# Os10g0573800 protein (Os10g0573800), Oryza sativa

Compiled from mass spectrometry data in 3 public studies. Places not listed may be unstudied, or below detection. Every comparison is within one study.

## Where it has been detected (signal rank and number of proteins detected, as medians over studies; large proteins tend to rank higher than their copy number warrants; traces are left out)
cultured cells [#69 of 1900 (1 study)]
shoot (Oryza sativa with Rhizoctonia solani) [#2300 of 4300 (1 study)]
shoot [#2400 of 4300 (1 study)]
seedling [#2900 of 4200 (1 study)]